## Regulator of cell cycle RGCC (Rgcc) in Rattus norvegicus

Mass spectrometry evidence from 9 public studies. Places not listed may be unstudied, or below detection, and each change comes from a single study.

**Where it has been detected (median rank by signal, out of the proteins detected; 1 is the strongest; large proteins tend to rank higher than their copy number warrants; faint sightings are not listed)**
  lung  no. 1500 of 5100 (3 studies, 1200 to 4700)
  spleen  no. 1700 of 2600 (1 study)
  heart  no. 3000 of 5500 (2 studies, 2800 to 3200)
  bone marrow mesenchymal stromal cells  no. 3500 of 7300 (1 study)

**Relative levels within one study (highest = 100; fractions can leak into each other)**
  lung 100, kidney 13

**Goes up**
  Tbx18 transduction vs GFP transduction [neonatal rat ventricular myocytes in culture]: 1.3-fold (n=5)

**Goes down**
  bronchopulmonary dysplasia model with vehicle vs sham [lungs of neonatal rats]: quantified only in Sham (n=6)

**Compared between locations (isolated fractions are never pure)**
  kidney vs lung [Rattus norvegicus]: 8.6-fold lower (n=8, technical repeats)
  lung vs kidney [Rattus norvegicus]: 6.9-fold higher (n=4)

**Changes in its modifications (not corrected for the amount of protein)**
  S65 phosphorylation (Q9Z2P4): hyperosmotic stress vs untreated [differentiated rat L6 myotubes]: 3.1-fold higher (n=3)